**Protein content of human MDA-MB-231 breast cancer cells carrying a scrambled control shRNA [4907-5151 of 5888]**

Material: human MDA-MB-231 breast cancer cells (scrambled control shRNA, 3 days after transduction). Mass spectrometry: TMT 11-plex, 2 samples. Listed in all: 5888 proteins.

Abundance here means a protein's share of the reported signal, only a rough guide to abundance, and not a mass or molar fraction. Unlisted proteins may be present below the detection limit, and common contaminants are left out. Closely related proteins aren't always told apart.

{"Gene name": "UXS1", "Name": "UDP-glucuronic acid decarboxylase 1", "Amount (ppm)": 13}
{"Gene name": "UBE2R2", "Name": "Ubiquitin-conjugating enzyme E2 R2", "Amount (ppm)": 13}
{"Gene name": "SRCAP", "Name": "Helicase SRCAP", "Amount (ppm)": 13}
{"Gene name": "SMOC1", "Name": "SPARC-related modular calcium-binding protein 1", "Amount (ppm)": 13}
{"Gene name": "BORCS7", "Name": "BLOC-1-related complex subunit 7", "Amount (ppm)": 13}
{"Gene name": "INTS7", "Name": "Integrator complex subunit 7", "Amount (ppm)": 13}
{"Gene name": "RCHY1", "Name": "RING finger and CHY zinc finger domain-containing protein 1", "Amount (ppm)": 13}
{"Gene name": "VARS2", "Name": "Valine--tRNA ligase, mitochondrial", "Amount (ppm)": 13}
{"Gene name": "GYG1", "Name": "Glycogenin-1", "Amount (ppm)": 13}
{"Gene name": "NAA40", "Name": "N-alpha-acetyltransferase 40", "Amount (ppm)": 12}
{"Gene name": "MFN2", "Name": "Mitofusin-2", "Amount (ppm)": 12}
{"Gene name": "MXRA7", "Name": "Matrix-remodeling-associated protein 7", "Amount (ppm)": 12}
{"Gene name": "TTF2", "Name": "Transcription termination factor 2", "Amount (ppm)": 12}
{"Gene name": "SESTD1", "Name": "SEC14 domain and spectrin repeat-containing protein 1", "Amount (ppm)": 12}
{"Gene name": "GPR160", "Name": "Probable G-protein coupled receptor 160", "Amount (ppm)": 12}
{"Gene name": "RPL3L", "Name": "Ribosomal protein uL3-like", "Amount (ppm)": 12}
{"Gene name": "EMSY", "Name": "BRCA2-interacting transcriptional repressor EMSY", "Amount (ppm)": 12}
{"Gene name": "ELP5", "Name": "Elongator complex protein 5", "Amount (ppm)": 12}
{"Gene name": "CNOT7", "Name": "CCR4-NOT transcription complex subunit 7", "Amount (ppm)": 12}
{"Gene name": "IMP4", "Name": "U3 small nucleolar ribonucleoprotein protein IMP4", "Amount (ppm)": 12}
{"Gene name": "STX17", "Name": "Syntaxin-17", "Amount (ppm)": 12}
{"Gene name": "SCAPER", "Name": "S phase cyclin A-associated protein in the endoplasmic reticulum", "Amount (ppm)": 12}
{"Gene name": "TRAPPC11", "Name": "Trafficking protein particle complex subunit 11", "Amount (ppm)": 12}
{"Gene name": "DAPK3", "Name": "Death-associated protein kinase 3", "Amount (ppm)": 12}
{"Gene name": "MAP2K7", "Name": "Dual specificity mitogen-activated protein kinase kinase 7", "Amount (ppm)": 12}
{"Gene name": "MGST3", "Name": "Glutathione S-transferase 3, mitochondrial", "Amount (ppm)": 12}
{"Gene name": "RHOF", "Name": "Rho-related GTP-binding protein RhoF", "Amount (ppm)": 12}
{"Gene name": "UPRT", "Name": "Uracil phosphoribosyltransferase homolog", "Amount (ppm)": 12}
{"Gene name": "FAM177A1", "Name": "Protein FAM177A1", "Amount (ppm)": 12}
{"Gene name": "TARBP2", "Name": "RISC-loading complex subunit TARBP2", "Amount (ppm)": 12}
{"Gene name": "LIMK2", "Name": "LIM domain kinase 2", "Amount (ppm)": 12}
{"Gene name": "EPM2AIP1", "Name": "EPM2A-interacting protein 1", "Amount (ppm)": 12}
{"Gene name": "GPALPP1", "Name": "GPALPP motifs-containing protein 1", "Amount (ppm)": 12}
{"Gene name": "CHD1L", "Name": "Chromodomain-helicase-DNA-binding protein 1-like", "Amount (ppm)": 12}
{"Gene name": "HAUS7", "Name": "HAUS augmin-like complex subunit 7", "Amount (ppm)": 12}
{"Gene name": "OPLAH", "Name": "5-oxoprolinase", "Amount (ppm)": 12}
{"Gene name": "PTX3", "Name": "Pentraxin-related protein PTX3", "Amount (ppm)": 12}
{"Gene name": "RAD18", "Name": "E3 ubiquitin-protein ligase RAD18", "Amount (ppm)": 12}
{"Gene name": "BEND3", "Name": "BEN domain-containing protein 3", "Amount (ppm)": 12}
{"Gene name": "NAGA", "Name": "Alpha-N-acetylgalactosaminidase", "Amount (ppm)": 12}
{"Gene name": "GPT2", "Name": "Alanine aminotransferase 2", "Amount (ppm)": 12}
{"Gene name": "PBX3", "Name": "Pre-B-cell leukemia transcription factor 3", "Amount (ppm)": 12}
{"Gene name": "TXNL4A", "Name": "Thioredoxin-like protein 4A", "Amount (ppm)": 12}
{"Gene name": "MAPT", "Name": "Microtubule-associated protein tau", "Amount (ppm)": 12}
{"Gene name": "GATD1", "Name": "Glutamine amidotransferase-like class 1 domain-containing protein 1", "Amount (ppm)": 12}
{"Gene name": "YIPF3", "Name": "Protein YIPF3", "Amount (ppm)": 12}
{"Gene name": "SCAMP2", "Name": "Secretory carrier-associated membrane protein 2", "Amount (ppm)": 12}
{"Gene name": "LYSMD2", "Name": "LysM and putative peptidoglycan-binding domain-containing protein 2", "Amount (ppm)": 12}
{"Gene name": "MARF1", "Name": "Meiosis regulator and mRNA stability factor 1", "Amount (ppm)": 12}
{"Gene name": "MKRN1", "Name": "E3 ubiquitin-protein ligase makorin-1", "Amount (ppm)": 12}
{"Gene name": "AUH", "Name": "Methylglutaconyl-CoA hydratase, mitochondrial", "Amount (ppm)": 12}
{"Gene name": "CENPU", "Name": "Centromere protein U", "Amount (ppm)": 12}
{"Gene name": "NUP210", "Name": "Nuclear pore membrane glycoprotein 210", "Amount (ppm)": 12}
{"Gene name": "TXNL4B", "Name": "Thioredoxin-like protein 4B", "Amount (ppm)": 12}
{"Gene name": "SGSH", "Name": "N-sulphoglucosamine sulphohydrolase", "Amount (ppm)": 12}
{"Gene name": "FBXO11", "Name": "F-box only protein 11", "Amount (ppm)": 12}
{"Gene name": "GCC1", "Name": "GRIP and coiled-coil domain-containing protein 1", "Amount (ppm)": 12}
{"Gene name": "CEP44", "Name": "Centrosomal protein of 44 kDa", "Amount (ppm)": 12}
{"Gene name": "GINS2", "Name": "DNA replication complex GINS protein PSF2", "Amount (ppm)": 12}
{"Gene name": "TAP2", "Name": "Antigen peptide transporter 2", "Amount (ppm)": 12}
{"Gene name": "COMMD7", "Name": "COMM domain-containing protein 7", "Amount (ppm)": 12}
{"Gene name": "CEP135", "Name": "Centrosomal protein of 135 kDa", "Amount (ppm)": 12}
{"Gene name": "CUTC", "Name": "Copper homeostasis protein cutC homolog", "Amount (ppm)": 12}
{"Gene name": "FXN", "Name": "Frataxin, mitochondrial", "Amount (ppm)": 12}
{"Gene name": "INTS4", "Name": "Integrator complex subunit 4", "Amount (ppm)": 12}
{"Gene name": "MAGED1", "Name": "Melanoma-associated antigen D1", "Amount (ppm)": 12}
{"Gene name": "VPS72", "Name": "Vacuolar protein sorting-associated protein 72 homolog", "Amount (ppm)": 12}
{"Gene name": "EFHD1", "Name": "EF-hand domain-containing protein D1", "Amount (ppm)": 12}
{"Gene name": "SGTB", "Name": "Small glutamine-rich tetratricopeptide repeat-containing protein beta", "Amount (ppm)": 12}
{"Gene name": "DCAF16", "Name": "DDB1- and CUL4-associated factor 16", "Amount (ppm)": 12}
{"Gene name": "C3orf38", "Name": "Uncharacterized protein C3orf38", "Amount (ppm)": 12}
{"Gene name": "BLOC1S1", "Name": "Biogenesis of lysosome-related organelles complex 1 subunit 1", "Amount (ppm)": 11}
{"Gene name": "UEVLD", "Name": "Ubiquitin-conjugating enzyme E2 variant 3", "Amount (ppm)": 11}
{"Gene name": "EMC4", "Name": "ER membrane protein complex subunit 4", "Amount (ppm)": 11}
{"Gene name": "CRYBG3", "Name": "Very large A-kinase anchor protein", "Amount (ppm)": 11}
{"Gene name": "RUFY3", "Name": "Protein RUFY3", "Amount (ppm)": 11}
{"Gene name": "SLC16A1", "Name": "Monocarboxylate transporter 1", "Amount (ppm)": 11}
{"Gene name": "ACTG1", "Name": "Actin, cytoplasmic 2", "Amount (ppm)": 11}
{"Gene name": "RABIF", "Name": "Guanine nucleotide exchange factor MSS4", "Amount (ppm)": 11}
{"Gene name": "OXSM", "Name": "3-oxoacyl-[acyl-carrier-protein] synthase, mitochondrial", "Amount (ppm)": 11}
{"Gene name": "ECSIT", "Name": "Evolutionarily conserved signaling intermediate in Toll pathway, mitochondrial", "Amount (ppm)": 11}
{"Gene name": "BICD1", "Name": "Protein bicaudal D homolog 1", "Amount (ppm)": 11}
{"Gene name": "AS3MT", "Name": "Arsenite methyltransferase", "Amount (ppm)": 11}
{"Gene name": "METTL2B", "Name": "tRNA N(3)-cytidine methyltransferase METTL2B", "Amount (ppm)": 11}
{"Gene name": "KIRREL1", "Name": "Kin of IRRE-like protein 1", "Amount (ppm)": 11}
{"Gene name": "STX3", "Name": "Syntaxin-3", "Amount (ppm)": 11}
{"Gene name": "MYC", "Name": "Myc proto-oncogene protein", "Amount (ppm)": 11}
{"Gene name": "CIZ1", "Name": "Cip1-interacting zinc finger protein", "Amount (ppm)": 11}
{"Gene name": "JTB", "Name": "Protein JTB", "Amount (ppm)": 11}
{"Gene name": "MST1R", "Name": "Macrophage-stimulating protein receptor", "Amount (ppm)": 11}
{"Gene name": "ARHGEF40", "Name": "Rho guanine nucleotide exchange factor 40", "Amount (ppm)": 11}
{"Gene name": "NOP9", "Name": "Nucleolar protein 9", "Amount (ppm)": 11}
{"Gene name": "ALMS1", "Name": "Centrosome-associated protein ALMS1", "Amount (ppm)": 11}
{"Gene name": "KDSR", "Name": "3-ketodihydrosphingosine reductase", "Amount (ppm)": 11}
{"Gene name": "CTNNBIP1", "Name": "Beta-catenin-interacting protein 1", "Amount (ppm)": 11}
{"Gene name": "RAB4B", "Name": "Ras-related protein Rab-4B", "Amount (ppm)": 11}
{"Gene name": "PIP4P1", "Name": "Type 1 phosphatidylinositol 4,5-bisphosphate 4-phosphatase", "Amount (ppm)": 11}
{"Gene name": "GLIPR2", "Name": "Golgi-associated plant pathogenesis-related protein 1", "Amount (ppm)": 11}
{"Gene name": "GOLM2", "Name": "Protein GOLM2", "Amount (ppm)": 11}
{"Gene name": "PIK3C2A", "Name": "Phosphatidylinositol 4-phosphate 3-kinase C2 domain-containing subunit alpha", "Amount (ppm)": 11}
{"Gene name": "ZWINT", "Name": "Outer kinetochore KNL1 complex subunit ZWINT", "Amount (ppm)": 11}
{"Gene name": "UBE2D1", "Name": "Ubiquitin-conjugating enzyme E2 D1", "Amount (ppm)": 11}
{"Gene name": "TUSC1", "Name": "Tumor suppressor candidate gene 1 protein", "Amount (ppm)": 11}
{"Gene name": "CTNNAL1", "Name": "Alpha-catulin", "Amount (ppm)": 11}
{"Gene name": "GUF1", "Name": "Translation factor GUF1, mitochondrial", "Amount (ppm)": 11}
{"Gene name": "COL12A1", "Name": "Collagen alpha-1(XII) chain", "Amount (ppm)": 11}
{"Gene name": "EIF1AD", "Name": "Probable RNA-binding protein EIF1AD", "Amount (ppm)": 11}
{"Gene name": "CFB", "Name": "Complement factor B", "Amount (ppm)": 11}
{"Gene name": "PIK3R1", "Name": "Phosphatidylinositol 3-kinase regulatory subunit alpha", "Amount (ppm)": 11}
{"Gene name": "RTN3", "Name": "Reticulon-3", "Amount (ppm)": 11}
{"Gene name": "TADA3", "Name": "Transcriptional adapter 3", "Amount (ppm)": 11}
{"Gene name": "TBC1D22B", "Name": "TBC1 domain family member 22B", "Amount (ppm)": 11}
{"Gene name": "SLC12A2", "Name": "Solute carrier family 12 member 2", "Amount (ppm)": 11}
{"Gene name": "GULP1", "Name": "PTB domain-containing engulfment adapter protein 1", "Amount (ppm)": 11}
{"Gene name": "HSP90AB3P", "Name": "Putative heat shock protein HSP 90-beta-3", "Amount (ppm)": 11}
{"Gene name": "PPP2R5C", "Name": "Serine/threonine-protein phosphatase 2A 56 kDa regulatory subunit gamma isoform", "Amount (ppm)": 11}
{"Gene name": "KLHL7", "Name": "Kelch-like protein 7", "Amount (ppm)": 11}
{"Gene name": "PHYH", "Name": "Phytanoyl-CoA dioxygenase, peroxisomal", "Amount (ppm)": 11}
{"Gene name": "ATXN7L3B", "Name": "Ataxin-7-like protein 3B", "Amount (ppm)": 11}
{"Gene name": "TMEM201", "Name": "Transmembrane protein 201", "Amount (ppm)": 11}
{"Gene name": "CMSS1", "Name": "Protein CMSS1", "Amount (ppm)": 11}
{"Gene name": "PREPL", "Name": "Prolyl endopeptidase-like", "Amount (ppm)": 11}
{"Gene name": "PFKFB2", "Name": "6-phosphofructo-2-kinase/fructose-2,6-bisphosphatase 2", "Amount (ppm)": 11}
{"Gene name": "SMAP1", "Name": "Stromal membrane-associated protein 1", "Amount (ppm)": 11}
{"Gene name": "CYB5A", "Name": "Cytochrome b5", "Amount (ppm)": 11}
{"Gene name": "FBXO3", "Name": "F-box only protein 3", "Amount (ppm)": 11}
{"Gene name": "FRYL", "Name": "Protein furry homolog-like", "Amount (ppm)": 11}
{"Gene name": "FGF2", "Name": "Fibroblast growth factor 2", "Amount (ppm)": 11}
{"Gene name": "PLEKHG3", "Name": "Pleckstrin homology domain-containing family G member 3", "Amount (ppm)": 11}
{"Gene name": "MAFG", "Name": "Transcription factor MafG", "Amount (ppm)": 11}
{"Gene name": "MICA", "Name": "MHC class I polypeptide-related sequence A", "Amount (ppm)": 11}
{"Gene name": "CTSH", "Name": "Pro-cathepsin H", "Amount (ppm)": 11}
{"Gene name": "NAA30", "Name": "N-alpha-acetyltransferase 30", "Amount (ppm)": 11}
{"Gene name": "WDR4", "Name": "tRNA (guanine-N(7)-)-methyltransferase non-catalytic subunit WDR4", "Amount (ppm)": 11}
{"Gene name": "SRSF8", "Name": "Serine/arginine-rich splicing factor 8", "Amount (ppm)": 11}
{"Gene name": "RAB4A", "Name": "Ras-related protein Rab-4A", "Amount (ppm)": 11}
{"Gene name": "LIMS2", "Name": "LIM and senescent cell antigen-like-containing domain protein 2", "Amount (ppm)": 11}
{"Gene name": "USP25", "Name": "Ubiquitin carboxyl-terminal hydrolase 25", "Amount (ppm)": 11}
{"Gene name": "SBF1", "Name": "Myotubularin-related protein 5", "Amount (ppm)": 11}
{"Gene name": "BLOC1S3", "Name": "Biogenesis of lysosome-related organelles complex 1 subunit 3", "Amount (ppm)": 11}
{"Gene name": "CBX2", "Name": "Chromobox protein homolog 2", "Amount (ppm)": 11}
{"Gene name": "RBM15B", "Name": "Putative RNA-binding protein 15B", "Amount (ppm)": 11}
{"Gene name": "STK26", "Name": "Serine/threonine-protein kinase 26", "Amount (ppm)": 11}
{"Gene name": "POLR1F", "Name": "DNA-directed RNA polymerase I subunit RPA43", "Amount (ppm)": 11}
{"Gene name": "ZNF579", "Name": "Zinc finger protein 579", "Amount (ppm)": 11}
{"Gene name": "GCAT", "Name": "2-amino-3-ketobutyrate coenzyme A ligase, mitochondrial", "Amount (ppm)": 11}
{"Gene name": "LIN54", "Name": "Protein lin-54 homolog", "Amount (ppm)": 11}
{"Gene name": "VPS52", "Name": "Vacuolar protein sorting-associated protein 52 homolog", "Amount (ppm)": 11}
{"Gene name": "CPA4", "Name": "Carboxypeptidase A4", "Amount (ppm)": 11}
{"Gene name": "ATF6", "Name": "Cyclic AMP-dependent transcription factor ATF-6 alpha", "Amount (ppm)": 11}
{"Gene name": "AFF4", "Name": "AF4/FMR2 family member 4", "Amount (ppm)": 11}
{"Gene name": "ATRN", "Name": "Attractin", "Amount (ppm)": 11}
{"Gene name": "ATF1", "Name": "Cyclic AMP-dependent transcription factor ATF-1", "Amount (ppm)": 11}
{"Gene name": "TAB3", "Name": "TGF-beta-activated kinase 1 and MAP3K7-binding protein 3", "Amount (ppm)": 11}
{"Gene name": "RNF169", "Name": "E3 ubiquitin-protein ligase RNF169", "Amount (ppm)": 11}
{"Gene name": "HEXIM2", "Name": "Protein HEXIM2", "Amount (ppm)": 11}
{"Gene name": "NDEL1", "Name": "Nuclear distribution protein nudE-like 1", "Amount (ppm)": 11}
{"Gene name": "TOMM5", "Name": "Mitochondrial import receptor subunit TOM5 homolog", "Amount (ppm)": 11}
{"Gene name": "ATXN1L", "Name": "Ataxin-1-like", "Amount (ppm)": 11}
{"Gene name": "GPN3", "Name": "GPN-loop GTPase 3", "Amount (ppm)": 11}
{"Gene name": "BCL7A", "Name": "B-cell CLL/lymphoma 7 protein family member A", "Amount (ppm)": 11}
{"Gene name": "NDUFB11", "Name": "NADH dehydrogenase [ubiquinone] 1 beta subcomplex subunit 11, mitochondrial", "Amount (ppm)": 11}
{"Gene name": "IGFBP3", "Name": "Insulin-like growth factor-binding protein 3", "Amount (ppm)": 11}
{"Gene name": "TRAPPC13", "Name": "Trafficking protein particle complex subunit 13", "Amount (ppm)": 11}
{"Gene name": "BCL2L13", "Name": "Bcl-2-like protein 13", "Amount (ppm)": 11}
{"Gene name": "RB1CC1", "Name": "RB1-inducible coiled-coil protein 1", "Amount (ppm)": 11}
{"Gene name": "OVCA2", "Name": "Esterase OVCA2", "Amount (ppm)": 10}
{"Gene name": "SLC35E1", "Name": "Solute carrier family 35 member E1", "Amount (ppm)": 10}
{"Gene name": "PRAG1", "Name": "Inactive tyrosine-protein kinase PRAG1", "Amount (ppm)": 10}
{"Gene name": "BLOC1S4", "Name": "Biogenesis of lysosome-related organelles complex 1 subunit 4", "Amount (ppm)": 10}
{"Gene name": "SCIN", "Name": "Scinderin", "Amount (ppm)": 10}
{"Gene name": "RBBP8", "Name": "DNA endonuclease RBBP8", "Amount (ppm)": 10}
{"Gene name": "NGRN", "Name": "Neugrin", "Amount (ppm)": 10}
{"Gene name": "CPS1", "Name": "Carbamoyl-phosphate synthase [ammonia], mitochondrial", "Amount (ppm)": 10}
{"Gene name": "PLEK2", "Name": "Pleckstrin-2", "Amount (ppm)": 10}
{"Gene name": "MAN1B1", "Name": "Endoplasmic reticulum mannosyl-oligosaccharide 1,2-alpha-mannosidase", "Amount (ppm)": 10}
{"Gene name": "PDZD11", "Name": "PDZ domain-containing protein 11", "Amount (ppm)": 10}
{"Gene name": "EI24", "Name": "Etoposide-induced protein 2.4 homolog", "Amount (ppm)": 10}
{"Gene name": "CDCA7L", "Name": "Cell division cycle-associated 7-like protein", "Amount (ppm)": 10}
{"Gene name": "FER", "Name": "Tyrosine-protein kinase Fer", "Amount (ppm)": 10}
{"Gene name": "GRPEL2", "Name": "GrpE protein homolog 2, mitochondrial", "Amount (ppm)": 10}
{"Gene name": "NUDT4", "Name": "Diphosphoinositol polyphosphate phosphohydrolase 2", "Amount (ppm)": 10}
{"Gene name": "MTNAP1", "Name": "Mitochondrial nucleoid-associated protein 1", "Amount (ppm)": 10}
{"Gene name": "TEX2", "Name": "Testis-expressed protein 2", "Amount (ppm)": 10}
{"Gene name": "CEP350", "Name": "Centrosome-associated protein 350", "Amount (ppm)": 10}
{"Gene name": "TRUB2", "Name": "Pseudouridylate synthase TRUB2, mitochondrial", "Amount (ppm)": 10}
{"Gene name": "TMSB15B", "Name": "Thymosin beta-15B", "Amount (ppm)": 10}
{"Gene name": "RIPOR1", "Name": "Rho family-interacting cell polarization regulator 1", "Amount (ppm)": 10}
{"Gene name": "METTL16", "Name": "RNA N(6)-adenosine-methyltransferase METTL16", "Amount (ppm)": 10}
{"Gene name": "KDM5C", "Name": "Lysine-specific demethylase 5C", "Amount (ppm)": 10}
{"Gene name": "EFEMP1", "Name": "EGF-containing fibulin-like extracellular matrix protein 1", "Amount (ppm)": 10}
{"Gene name": "RND3", "Name": "Rho-related GTP-binding protein RhoE", "Amount (ppm)": 10}
{"Gene name": "MINDY1", "Name": "Ubiquitin carboxyl-terminal hydrolase MINDY-1", "Amount (ppm)": 10}
{"Gene name": "GEMIN6", "Name": "Gem-associated protein 6", "Amount (ppm)": 10}
{"Gene name": "FBXO2", "Name": "F-box only protein 2", "Amount (ppm)": 10}
{"Gene name": "CPVL", "Name": "Probable serine carboxypeptidase CPVL", "Amount (ppm)": 10}
{"Gene name": "CRADD", "Name": "Death domain-containing protein CRADD", "Amount (ppm)": 10}
{"Gene name": "VPS51", "Name": "Vacuolar protein sorting-associated protein 51 homolog", "Amount (ppm)": 10}
{"Gene name": "DPP8", "Name": "Dipeptidyl peptidase 8", "Amount (ppm)": 10}
{"Gene name": "REPS2", "Name": "RalBP1-associated Eps domain-containing protein 2", "Amount (ppm)": 10}
{"Gene name": "PHF20L1", "Name": "PHD finger protein 20-like protein 1", "Amount (ppm)": 10}
{"Gene name": "NAA80", "Name": "N-alpha-acetyltransferase 80", "Amount (ppm)": 10}
{"Gene name": "GFPT2", "Name": "Glutamine--fructose-6-phosphate aminotransferase [isomerizing] 2", "Amount (ppm)": 10}
{"Gene name": "MMP11", "Name": "Stromelysin-3", "Amount (ppm)": 10}
{"Gene name": "CD81", "Name": "CD81 antigen", "Amount (ppm)": 10}
{"Gene name": "ZNF609", "Name": "Zinc finger protein 609", "Amount (ppm)": 10}
{"Gene name": "ENOSF1", "Name": "Mitochondrial enolase superfamily member 1", "Amount (ppm)": 10}
{"Gene name": "DTNA", "Name": "Dystrobrevin alpha", "Amount (ppm)": 10}
{"Gene name": "SLC30A1", "Name": "Proton-coupled zinc antiporter SLC30A1", "Amount (ppm)": 10}
{"Gene name": "SLC39A10", "Name": "Zinc transporter ZIP10", "Amount (ppm)": 10}
{"Gene name": "ARID2", "Name": "AT-rich interactive domain-containing protein 2", "Amount (ppm)": 10}
{"Gene name": "GTPBP6", "Name": "Putative GTP-binding protein 6", "Amount (ppm)": 10}
{"Gene name": "LOXL4", "Name": "Lysyl oxidase homolog 4", "Amount (ppm)": 10}
{"Gene name": "HSPG2", "Name": "Basement membrane-specific heparan sulfate proteoglycan core protein", "Amount (ppm)": 10}
{"Gene name": "C19orf47", "Name": "Uncharacterized protein C19orf47", "Amount (ppm)": 10}
{"Gene name": "EXD2", "Name": "Exonuclease 3'-5' domain-containing protein 2", "Amount (ppm)": 9.9}
{"Gene name": "CELSR2", "Name": "Cadherin EGF LAG seven-pass G-type receptor 2", "Amount (ppm)": 9.9}
{"Gene name": "ECD", "Name": "Protein ecdysoneless homolog", "Amount (ppm)": 9.9}
{"Gene name": "MYO19", "Name": "Unconventional myosin-XIX", "Amount (ppm)": 9.9}
{"Gene name": "TRAM1", "Name": "Translocating chain-associated membrane protein 1", "Amount (ppm)": 9.9}
{"Gene name": "ZBTB1", "Name": "Zinc finger and BTB domain-containing protein 1", "Amount (ppm)": 9.9}
{"Gene name": "CBR4", "Name": "3-oxoacyl-[acyl-carrier-protein] reductase", "Amount (ppm)": 9.9}
{"Gene name": "NDUFAF7", "Name": "Protein arginine methyltransferase NDUFAF7, mitochondrial", "Amount (ppm)": 9.8}
{"Gene name": "IL5RA", "Name": "Interleukin-5 receptor subunit alpha", "Amount (ppm)": 9.8}
{"Gene name": "USP32", "Name": "Ubiquitin carboxyl-terminal hydrolase 32", "Amount (ppm)": 9.8}
{"Gene name": "INTS3", "Name": "Integrator complex subunit 3", "Amount (ppm)": 9.8}
{"Gene name": "DDX31", "Name": "ATP-dependent DNA helicase DDX31", "Amount (ppm)": 9.8}
{"Gene name": "POTEJ", "Name": "POTE ankyrin domain family member J", "Amount (ppm)": 9.8}
{"Gene name": "CWC25", "Name": "Pre-mRNA-splicing factor CWC25 homolog", "Amount (ppm)": 9.8}
{"Gene name": "EPHB2", "Name": "Ephrin type-B receptor 2", "Amount (ppm)": 9.8}
{"Gene name": "FZD6", "Name": "Frizzled-6", "Amount (ppm)": 9.7}
{"Gene name": "GTPBP2", "Name": "GTP-binding protein 2", "Amount (ppm)": 9.7}
{"Gene name": "MIA", "Name": "Melanoma-derived growth regulatory protein", "Amount (ppm)": 9.7}
{"Gene name": "CAPN5", "Name": "Calpain-5", "Amount (ppm)": 9.7}
{"Gene name": "MED30", "Name": "Mediator of RNA polymerase II transcription subunit 30", "Amount (ppm)": 9.7}
{"Gene name": "PRXL2B", "Name": "Prostamide/prostaglandin F synthase", "Amount (ppm)": 9.7}
{"Gene name": "NKAP", "Name": "NF-kappa-B-activating protein", "Amount (ppm)": 9.7}
{"Gene name": "RRM2B", "Name": "Ribonucleoside-diphosphate reductase subunit M2 B", "Amount (ppm)": 9.7}
{"Gene name": "ASCC2", "Name": "Activating signal cointegrator 1 complex subunit 2", "Amount (ppm)": 9.7}
{"Gene name": "MGMT", "Name": "Methylated-DNA--protein-cysteine methyltransferase", "Amount (ppm)": 9.7}
{"Gene name": "TMEM209", "Name": "Transmembrane protein 209", "Amount (ppm)": 9.6}
{"Gene name": "IRF3", "Name": "Interferon regulatory factor 3", "Amount (ppm)": 9.6}
{"Gene name": "HJURP", "Name": "Holliday junction recognition protein", "Amount (ppm)": 9.6}
{"Gene name": "TRABD", "Name": "TraB domain-containing protein", "Amount (ppm)": 9.6}
{"Gene name": "DNM3", "Name": "Dynamin-3", "Amount (ppm)": 9.6}